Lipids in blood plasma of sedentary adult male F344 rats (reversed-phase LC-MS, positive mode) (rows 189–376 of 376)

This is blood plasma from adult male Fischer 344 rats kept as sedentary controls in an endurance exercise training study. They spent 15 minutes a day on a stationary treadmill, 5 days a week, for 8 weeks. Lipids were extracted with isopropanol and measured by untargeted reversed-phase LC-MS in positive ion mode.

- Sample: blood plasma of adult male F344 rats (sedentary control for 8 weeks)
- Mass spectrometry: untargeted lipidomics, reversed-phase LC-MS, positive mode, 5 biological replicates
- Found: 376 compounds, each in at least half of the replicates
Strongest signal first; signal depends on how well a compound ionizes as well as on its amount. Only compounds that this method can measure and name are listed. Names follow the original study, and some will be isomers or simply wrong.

- Cer 18:1;O2/22:0
- LPE 18:0
- TG 55:3
- PC O-38:7
- DG 18:1_18:1
- PC 41:3
- TG 48:3
- LPE 16:0
- TG 16:1_16:1_18:2
- StE 20:4 or SiE 20:5
- PC 41:6
- CE 18:3
- SM 44:2;O2
- PC 35:3
- LPC 22:4
- PE 38:6
- LPC 18:3
- TG 58:1
- CAR 18:1;O
- TG 50:5
- PE 18:0_18:2
- LPC 24:0
- Cer 18:1;O2/25:0
- PC 40:2
- CAR 18:2
- PI 18:0_20:3
- PE O-18:1/22:4
- PC 38:7
- PI 18:0_22:5
- PC 42:6
- PI 18:1_20:4
- PC 33:0
- DG 16:0_18:2
- PI 18:0_22:6
- PE 38:5
- PC O-34:0
- TG 55:1
- LPC 22:1
- LPC 20:5
- PC O-36:2
- PE O-40:4
- PE O-38:4
- PS 18:0_22:6
- PE O-18:2/22:6
- TG 16:0_16:0_20:0
- PC O-38:2
- Taurocholic acid
- DG 16:0_18:1
- LPC 17:1
- TG 16:0_16:0_17:0 or TG 15:0_16:0_18:0 or TG 14:0_16:0_19:0
- LPC 22:0
- PC 44:5
- TG 57:2
- PC 42:4
- CAR 5:0
- 5-Henicosylresorcinol
- PE 40:6
- PE 36:3
- PC 42:9
- CAR 14:0
- TG 49:3
- PE O-16:1/22:4
- SM 36:0;O2
- TG 55:4
- TG 18:2_18:3_20:5
- TG 57:3
- PC 42:3
- PC 42:5
- TG 57:1
- TG 52:7
- Cer 18:1;O2/16:0
- CAR 14:1
- LPC 19:1
- TG 12:0_16:0_18:1 or TG 10:0_18:0_18:1 or TG 14:0_16:0_16:1
- Cer 18:2;O2/24:0
- SM 32:1;O2
- TG 51:0
- PE O-18:1/22:6
- Cer 18:0;O2/24:0
- TG 14:0_16:0_16:0 or TG 12:0_16:0_18:0
- TG 51:5
- SM 44:3;O2
- Bilirubin
- Cer 42:3;O2
- PC 37:1
- PS 36:2
- PE O-36:3
- LPC 24:1
- PC 44:4
- PC O-30:0
- SM 38:3;O2
- PC 35:0
- Glycocholic acid
- SM 39:1;O2
- CAR 16:1
- PC 41:7
- CAR 12:0
- CAR 14:1;O
- PE 34:1
- Corticosterone
- DG 16:0_20:4
- PC 36:6
- Cer 18:0;O2/24:1
- PC 42:2
- TG 46:2
- PI 36:3
- PE O-38:5
- HexCer 18:1;O2/22:0
- CAR 6:0
- PE O-18:1/22:5
- HexCer 18:0;O3/24:1
- SM 37:1;O2
- CAR 4:0;OH
- DG 18:1_22:6
- PC 39:3
- CAR 20:4
- PC O-36:1
- HexCer 18:1;O2/24:1
- PC O-42:6
- LPE 18:1
- CAR 10:0;O
- CE 16:1
- SM 44:1;O2
- Cer 18:1;O2/26:1
- Cer 18:1;O2/18:0
- PC 40:1
- SM 36:1;O2
- DG 18:2_18:3
- PC 46:5
- PC O-40:3
- CAR 10:1
- Cer 18:0;O2/22:0
- SM 36:3;O2
- SM 34:1;O3
- PC O-36:3
- CAR 24:0
- CAR 20:1
- Cer 18:1;O2/26:0
- SM 34:0;O3
- PE 18:1_20:4
- CAR 10:0
- DG 18:2_20:1
- TG 60:4
- PE O-18:1/18:2
- PC 30:1
- SM 43:3;O2
- PE O-18:1/18:1
- CAR 24:1
- PE 36:1
- Cer 18:2;O2/23:0
- DG 18:0_20:4
- Cer 18:1;O2/22:1
- Cer 18:2;O2/22:0
- PE 40:5
- SM 35:2;O2
- Cer 18:0;O2/23:0
- CAR 12:1
- NAE 17:0
- CAR 16:2
- PC O-36:0
- CAR 16:3
- DG 18:0_18:1
- LPC 23:0
- PC 33:3
- LPC 24:2
- LPC 26:0
- CAR 17:0
- CAR 20:1;O
- PC 43:4
- CAR 18:0;O
- CAR 26:1
- CAR 20:2
- CAR 13:0
- PC 37:0
- TG 50:2
- DG 16:0_22:4
- PE 18:0_20:3
- SM 39:2;O2
- SM 40:1;O3
- HexCer 18:1;O2/24:0;O
- TG 18:1_18:1_19:0
- PC 44:12
- CAR 17:1
- CAR 20:2;O
- Methylhistidine
- CAR 15:0
- CAR 22:2
- CAR 22:4